THO2 – THO complex subunit 2 in Arabidopsis thaliana

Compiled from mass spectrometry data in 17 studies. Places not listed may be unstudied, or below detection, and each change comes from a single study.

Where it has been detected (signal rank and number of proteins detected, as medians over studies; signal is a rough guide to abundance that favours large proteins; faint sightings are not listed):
leaf — rank 2100 of 4300 (1 study)
whole plant — rank 3900 of 10000 (1 study)
root — rank 3900 of 7600 (3 studies, 2700 to 4500)
seedling — rank 3300 of 5000 (3 studies, 2800 to 4100)
seed — rank 4300 of 7800 (1 study)

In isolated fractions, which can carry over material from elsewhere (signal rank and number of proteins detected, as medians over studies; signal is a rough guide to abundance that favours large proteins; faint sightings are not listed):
leaf nuclei, nuclear extract — rank 300 of 1600 (1 study)
seed, polysomes — rank 1100 of 6400 (1 study)
inflorescence, nuclei-enriched extract — rank 890 of 3200 (1 study)

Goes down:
nitrogen starvation vs control with nitrogen — Arabidopsis thaliana Col-0 plants — 9.1× (n=4)
nitrogen starvation vs control with nitrogen, in atg5 knockout — Arabidopsis thaliana plants — 33× (n=4)
nitrogen starvation vs control with nitrogen, in atg7 knockout — Arabidopsis thaliana plants — 25× (n=4)
nitrogen starvation vs control with nitrogen, in atg8 nine-gene mutant — Arabidopsis thaliana plants — 15× (n=4)

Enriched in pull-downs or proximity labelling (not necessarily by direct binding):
ACINUS-TurboID vs TurboID-YFP control — streptavidin pull-downs from 10-day-old Arabidopsis thaliana seedlings — 43× (n=3)
ACINUSΔRSB-TurboID vs TurboID-YFP control — streptavidin pull-downs from 10-day-old Arabidopsis thaliana seedlings — 4.1× (n=3)
PININ-TurboID vs TurboID-YFP control — streptavidin pull-downs from 10-day-old Arabidopsis thaliana seedlings — 140× (n=3)
SR45-TurboID vs TurboID-YFP control — streptavidin pull-downs from 10-day-old Arabidopsis thaliana seedlings — 26× (n=3)
ACINUS ΔRSB-TurboID pull-down vs YFP-TurboID control — streptavidin pull-downs from biotin-treated Arabidopsis thaliana seedlings expressing TurboID fusions — 2.7× (n=3)
RSB-TurboID pull-down vs YFP-TurboID control — streptavidin pull-downs from biotin-treated Arabidopsis thaliana seedlings expressing TurboID fusions — 9.3× (n=3)
TurboID-ROP6 pull-down vs TurboID-YFP alone, both mock-treated — streptavidin pull-downs from 7-day-old Arabidopsis thaliana seedlings expressing TurboID-Venus-ROP6 vs streptavidin pull-downs from 7-day-old Arabidopsis thaliana seedlings expressing TurboID-YFP — 8× (n=3)
CHR4 pull-down vs YFP alone — GFP-trap pull-downs from nuclei of Arabidopsis thaliana shoot tissue — 4.9× (n=3)